Guanine nucleotide-binding protein G(I)/G(S)/G(T) subunit beta-2 (GNB2) in Homo sapiens [P62879] (entries 1 to 252 of 1260)

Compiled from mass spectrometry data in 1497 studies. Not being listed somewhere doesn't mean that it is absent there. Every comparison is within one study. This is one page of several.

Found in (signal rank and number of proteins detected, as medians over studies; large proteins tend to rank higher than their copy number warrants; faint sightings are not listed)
* thoracic aorta	#80 of 6800 (1 study)
* jejunal enteroids	#93 of 6700 (1 study)
* OV231 cells	#100 of 7200 (1 study)
* temporal artery	#82 of 4200 (1 study)
* pheochromocytoma cells	#77 of 3600 (1 study)
* iPSC-derived dopaminergic neurons	#120 of 8800 (1 study)
* PEO1 cells	#100 of 6300 (1 study)
* jejunal mucosa	#120 of 6400 (1 study)
* temporal lobe	#92 of 3800 (1 study)
* high-grade glioma	#92 of 3500 (2 studies, 89 to 96)
* Merkel cell carcinoma xenograft tumor (Homo sapiens with Mus musculus)	#170 of 11000 (1 study)
* QH cells	#100 of 3500 (1 study)
* LGG275 astrocytoma cells	#120 of 5300 (1 study)
* nasal epithelium ALI culture	#110 of 4300 (1 study)
* CD4+ CAR-T cells	#120 of 5100 (1 study)
* frontal cortex	#110 of 3500 (6 studies, 35 to 510)
* SK-N-SH cells	#110 of 3300 (1 study)
* middle temporal gyrus	#100 of 3200 (1 study)
* nasal epithelium ALI culture (Homo sapiens with Severe acute respiratory syndrome coronavirus 2)	#130 of 4300 (1 study)
* amygdala	#86 of 1700 (1 study)
* HFE145 cells	#100 of 2400 (1 study)
* entorhinal cortex	#140 of 4800 (1 study)
* NLF cells	#120 of 3600 (1 study)
* occipital cortex	#130 of 3800 (1 study)
* NBL-S cells	#140 of 3900 (1 study)
* skin organoid epidermis	#190 of 7100 (1 study)
* occipital artery	#150 of 4200 (1 study)
* sensorimotor cortex	#130 of 3200 (1 study)
* parietal cortex	#140 of 3700 (1 study)
* iPSC-derived midbrain dopaminergic neurons	#200 of 6800 (2 studies, 85 to 310)
* circulating osteoprogenitor cells	#130 of 2900 (1 study)
* hippocampus	#160 of 4100 (4 studies, 76 to 220)
* SK-N-SH cells (Homo sapiens with Japanese encephalitis virus)	#140 of 3200 (1 study)
* CD8+ CAR-T cells	#200 of 6400 (1 study)
* KM12SM cells	#210 of 6700 (1 study)
* mature monocyte-derived dendritic cells (Homo sapiens with human herpesvirus 1)	#160 of 3800 (1 study)
* spinal cord	#77 of 820 (1 study)
* subplate	#78 of 830 (1 study)
* brain	#160 of 3200 (6 studies, 64 to 440)
* CA1 region of hippocampus	#210 of 5300 (1 study)
* SK-N-SH cells (Homo sapiens with West Nile virus)	#160 of 3200 (1 study)
* NCI-H660 cells	#280 of 9500 (1 study)
* Purkinje cells	#170 of 3400 (1 study)
* COR-L24 cells	#270 of 8500 (1 study)
* KM12C cells	#240 of 6800 (1 study)
* differentiated neurons	#160 of 3200 (1 study)
* ReN-derived astrocytes	#140 of 2300 (1 study)
* blood neutrophils	#180 of 3800 (9 studies, middle half 170 to 290)
* iPSC-derived microglia	#210 of 4800 (4 studies, 87 to 570)
* Flp-In T-REx 293 cells	#280 of 8300 (1 study)
* monocyte-derived mature dendritic cells (Homo sapiens with Human alphaherpesvirus 1)	#190 of 3900 (1 study)
* monocyte-derived mature dendritic cells (Homo sapiens with Human alphaherpesvirus 2)	#200 of 3900 (1 study)
* ovary	#190 of 3600 (2 studies, 170 to 220)
* mature monocyte-derived dendritic cells (Homo sapiens with human herpesvirus 2)	#200 of 3800 (1 study)
* jejunal enterocytes	#260 of 6200 (1 study)
* SU.86.86 cells	#300 of 7900 (1 study)
* MFM223 and MDA-MB-231 cells	#280 of 6900 (1 study)
* organotypic epidermis	#270 of 6700 (1 study)
* iPSC-derived macrophages	#230 of 4500 (4 studies, 140 to 1100)
* monocyte-derived mature dendritic cells	#210 of 3900 (1 study)
* mature monocyte-derived dendritic cells	#210 of 3800 (1 study)
* LX-2 cells	#290 of 7300 (2 studies, 150 to 430)
* OV81.2 cells	#290 of 7200 (1 study)
* perirhinal cortex	#240 of 4900 (1 study)
* adipose-derived stem cells	#190 of 3100 (1 study)
* patient-derived glioblastoma cells	#220 of 4100 (1 study)
* epiretinal membrane	#120 of 1200 (1 study)
* skin-derived mast cells	#230 of 4100 (1 study)
* teratoma	#210 of 3400 (1 study)
* paraganglioma	#210 of 3500 (1 study)
* placental villi	#200 of 3200 (1 study)
* bile	#160 of 2000 (2 studies, 130 to 200)
* dentate gyrus	#260 of 4900 (1 study)
* induced hepatocytes	#280 of 5900 (1 study)
* brown adipocytes	#210 of 3100 (1 study)
* adrenal gland	#310 of 6300 (3 studies, 260 to 340)
* ovarian tumor	#330 of 7300 (3 studies, 220 to 1000)
* induced neurons	#300 of 5900 (5 studies, 120 to 2900)
* SK-HEP-1 cells	#240 of 3600 (1 study)
* white matter	#200 of 2600 (5 studies, 150 to 630)
* RCC4 cells	#320 of 6300 (1 study)
* medulla oblongata	#230 of 2900 (1 study)
* placental villi (Homo sapiens with Zika virus)	#240 of 3200 (1 study)
* OE33 cells	#290 of 4600 (2 studies, 130 to 440)
* intestinal organoid monolayers (Homo sapiens with microbial community)	#340 of 6300 (1 study)
* cerebellar cortex	#120 of 790 (1 study)
* cholangiocytes	#380 of 7500 (1 study)
* brainstem	#280 of 4000 (1 study)
* dorsal subventricular zone	#120 of 770 (1 study)
* trophectoderm-like cells	#420 of 8600 (1 study)
* HMEC-1 cells	#260 of 3300 (1 study)
* tumor-associated macrophages	#300 of 4700 (2 studies, 250 to 360)
* adrenal medulla	#220 of 2400 (1 study)
* U251 cells	#340 of 5400 (3 studies, 140 to 830)
* BEAS-2B cells	#230 of 2500 (3 studies, 110 to 260)
* intervertebral disc (Homo sapiens with Mycobacterium tuberculosis)	#170 of 1400 (1 study)
* striatum	#140 of 840 (1 study)
* semen	#200 of 1800 (1 study)
* KM12 cells	#380 of 6700 (1 study)
* esophageal epithelium	#230 of 2500 (1 study)
* SW480 cells	#390 of 6900 (7 studies, 180 to 2600)
* inner limiting membrane	#120 of 670 (1 study)
* neutrophils	#260 of 3100 (4 studies, 170 to 320)
* BJ-5ta cells	#380 of 6400 (1 study)
* iPSC-derived neurons	#390 of 6600 (5 studies, 280 to 2000)
* monocyte-derived macrophages	#300 of 3900 (10 studies, middle half 180 to 520)
* IMR-32 cells	#280 of 3200 (1 study)
* aortic valve	#300 of 3800 (1 study)
* astrocytes	#310 of 4000 (3 studies, 160 to 2500)
* granulosa cells	#320 of 4000 (4 studies, 170 to 780)
* brain microvascular endothelial cells	#350 of 4900 (5 studies, 270 to 500)
* THP-1 cells (Homo sapiens with Semliki Forest virus)	#360 of 4900 (1 study)
* olfactory bulb	#270 of 2700 (1 study)
* KYSE-270 cells	#460 of 8300 (1 study)
* proximal colon	#200 of 1600 (1 study)
* lung adenocarcinoma cells	#390 of 5600 (3 studies, 380 to 970)
* terminal ileum	#200 of 1500 (1 study)
* craniopharyngioma	#320 of 3600 (1 study)
* 451Lu cells	#330 of 4000 (1 study)
* neural stem cells	#490 of 8400 (2 studies, 390 to 580)
* epidermal keratinocytes	#290 of 2900 (3 studies, 150 to 350)
* lentoid bodies	#500 of 8700 (1 study)
* epithelial cells	#290 of 2900 (1 study)
* iPSC-derived cardiomyocyte differentiation culture	#360 of 4400 (1 study)
* frontal lobe	#300 of 3000 (1 study)
* distal colon	#220 of 1600 (1 study)
* cerebellum	#340 of 3700 (5 studies, 99 to 1800)
* medial ganglionic eminence	#150 of 760 (1 study)
* AGS cells	#400 of 5300 (3 studies, 360 to 410)
* hematopoietic stem cells	#330 of 3500 (1 study)
* prostate	#280 of 2500 (4 studies, 200 to 410)
* macrophages	#340 of 3600 (2 studies, 330 to 340)
* lung tumor	#390 of 4700 (5 studies, 240 to 570)
* N/TERT-1 keratinocytes	#470 of 6900 (1 study)
* gastric tumor stroma	#220 of 1500 (1 study)
* SH-SY5Y cells	#480 of 7000 (15 studies, middle half 290 to 620)
* SK-N-SH cells (Homo sapiens with Severe acute respiratory syndrome coronavirus 2)	#390 of 4600 (1 study)
* gastric tumor tissue immune cells	#230 of 1600 (1 study)
* seminal plasma	#160 of 780 (1 study)
* head and neck squamous cell carcinoma tumor	#550 of 9200 (1 study)
* cultured cancer cells	#530 of 8300 (1 study)
* SU-DIPGXIII cells	#300 of 2600 (1 study)
* skeletal muscle myotubes	#340 of 3400 (2 studies, 130 to 560)
* brain organoids (Homo sapiens with Oropouche virus)	#430 of 5200 (1 study)
* HCCLM3 cells	#460 of 5800 (1 study)
* cerebral cortex	#410 of 4600 (6 studies, 80 to 670)
* 3D bone model	#350 of 3300 (1 study)
* iPSC-derived endothelial cells	#500 of 6700 (1 study)
* gastric cancer cell lines	#520 of 7500 (1 study)
* dental pulp	#180 of 870 (1 study)
* neuroepithelial stem cells	#350 of 3200 (1 study)
* colorectal tumor	#390 of 4000 (5 studies, 210 to 1000)
* BE(2)-C cells	#460 of 5400 (2 studies, 270 to 640)
* kidney tubules	#440 of 5000 (1 study)
* skin mast cells	#340 of 2900 (1 study)
* A431 cells	#490 of 6200 (4 studies, 79 to 870)
* valve interstitial cells	#550 of 7600 (1 study)
* OVCAR-3 cells	#540 of 7300 (3 studies, 200 to 560)
* Huh7 cells (Homo sapiens with Poliovirus)	#270 of 1800 (1 study)
* OVCAR-8 cells	#490 of 6000 (3 studies, 400 to 2100)
* differentiated neural progenitor cells	#490 of 5900 (1 study)
* TT cells	#570 of 8100 (1 study)
* A375R cells	#480 of 5600 (1 study)
* SW1463 cells	#600 of 8600 (1 study)
* MCF-7 cells	#440 of 4600 (33 studies, middle half 340 to 940)
* myospheres	#320 of 2500 (1 study)
* Huh7 cells (Homo sapiens with Dengue virus)	#280 of 1800 (1 study)
* sural nerve	#200 of 920 (1 study)
* adipocytes	#400 of 3700 (2 studies, 73 to 730)
* SCC13 cells	#440 of 4400 (1 study)
* PSN1 cells	#630 of 8900 (1 study)
* HEK293T cells (Homo sapiens with Severe acute respiratory syndrome coronavirus 2)	#480 of 5200 (1 study)
* T-ALL cells	#460 of 4800 (2 studies, 70 to 850)
* HT-29 cells	#560 of 7100 (6 studies, 290 to 1400)
* memory T cells	#500 of 5500 (1 study)
* peripheral blood AML blasts	#500 of 5500 (1 study)
* muscle-tendon tissue	#370 of 3000 (1 study)
* sonicate fluid	#350 of 2700 (1 study)
* melanoma	#580 of 7300 (3 studies, 510 to 1700)
* intrahepatic cholangiocarcinoma cell lines	#350 of 2700 (1 study)
* HSMM-C3 cells	#440 of 4100 (1 study)
* pancreatic cancer cells	#550 of 6300 (3 studies, 240 to 1800)
* appendix	#310 of 2000 (1 study)
* cardiac endothelial cells	#630 of 8400 (1 study)
* CD4+ T cells	#610 of 7700 (3 studies, 140 to 720)
* monocyte-derived dendritic cells	#320 of 2100 (1 study)
* SK-N-BE(2)-C cells	#480 of 4700 (1 study)
* HUVEC-CS cells	#540 of 5900 (1 study)
* H441 cells	#620 of 7600 (3 studies, 270 to 900)
* motor cortex	#390 of 3000 (1 study)
* leukemic stem/progenitor cells	#630 of 7800 (1 study)
* MCF7-TR cells	#400 of 3100 (1 study)
* iPSC-derived astrocytes	#590 of 6800 (4 studies, 82 to 3300)
* C3A cells	#430 of 3400 (1 study)
* BT-20 cells	#660 of 8100 (1 study)
* NCH82 cells	#370 of 2600 (1 study)
* substantia nigra	#290 of 1600 (3 studies, 100 to 390)
* lung airway cells	#280 of 1500 (1 study)
* umbilical cord blood	#340 of 2200 (1 study)
* bone marrow mesenchymal progenitor cells	#430 of 3500 (1 study)
* cortical neurons	#340 of 2200 (1 study)
* embryo	#260 of 1200 (1 study)
* AsPC-1 cells	#470 of 4000 (3 studies, 410 to 2500)
* mammary gland	#230 of 950 (1 study)
* imBMEP-A cells	#440 of 3500 (1 study)
* microglia	#640 of 7200 (1 study)
* air-liquid interface bronchial epithelial cultures (Homo sapiens with Rhinovirus C)	#330 of 1900 (1 study)
* QBI-293 cells	#630 of 7000 (1 study)
* umbilical vein endothelial cells	#480 of 4100 (6 studies, 210 to 1900)
* hCMEC/D3 cells	#560 of 5500 (2 studies, 530 to 590)
* H1975 cells	#420 of 3000 (1 study)
* RKO cells	#570 of 5600 (8 studies, middle half 380 to 1400)
* SK-MEL-2 cells	#620 of 6600 (1 study)
* myotubes	#460 of 3700 (2 studies, 230 to 700)
* A549 cells (Homo sapiens with Influenza A virus)	#640 of 7100 (4 studies, 340 to 1700)
* HK-2 cells	#520 of 4600 (2 studies, 490 to 550)
* U2OS cells	#520 of 4700 (19 studies, middle half 340 to 950)
* prostate cancer cells	#520 of 4500 (4 studies, 240 to 620)
* dorsolateral prefrontal cortex	#410 of 2800 (1 study)
* MKN45 cells	#380 of 2400 (1 study)
* blood outgrowth endothelial cells	#710 of 8300 (1 study)
* leukocytes	#230 of 880 (1 study)
* HEL cells	#580 of 5500 (1 study)
* NT2-D1 cells	#550 of 4800 (1 study)
* dermal lymphatic endothelial cells	#540 of 4600 (1 study)
* left ventricle myocardium	#420 of 2700 (2 studies, 340 to 500)
* NCI-H1650 cells	#460 of 3300 (1 study)
* lung	#440 of 3100 (9 studies, middle half 250 to 880)
* mobilized peripheral blood CD34+ cells	#730 of 8300 (1 study)
* liver endothelial cells	#740 of 8400 (1 study)
* fibroblastic foci	#420 of 2700 (1 study)
* dermal fibroblasts	#590 of 5300 (10 studies, middle half 360 to 700)
* Tig120 fibroblasts	#480 of 3500 (1 study)
* A375 cells	#620 of 5900 (14 studies, middle half 480 to 1500)
* adipose tissue mast cells	#440 of 3000 (1 study)
* enteroids	#640 of 6300 (1 study)
* U-87 MG cells	#580 of 5200 (4 studies, 380 to 1400)
* saliva (microbial community with Homo sapiens)	#270 of 1100 (1 study)
* RD cells	#720 of 7700 (2 studies, 320 to 1100)
* CuFi-5 cells	#500 of 3700 (1 study)
* bronchoalveolar lavage fluid	#360 of 1900 (4 studies, 120 to 630)
* ERα-CALUX cells	#570 of 4700 (1 study)
* retina	#530 of 4100 (2 studies, 120 to 940)
* cervix	#180 of 460 (1 study)
* SK-MEL-239 cells	#570 of 4700 (1 study)
* HUVEC	#670 of 6500 (5 studies, 310 to 1400)
* VM-Cub-1 cells	#410 of 2400 (1 study)
* chorionic villi	#230 of 770 (1 study)
* AC16 cells (Homo sapiens with Severe acute respiratory syndrome coronavirus 2)	#550 of 4400 (1 study)
* sputum	#390 of 2200 (2 studies, 330 to 450)
* lens	#260 of 980 (1 study)
* LM3 cells	#610 of 5300 (1 study)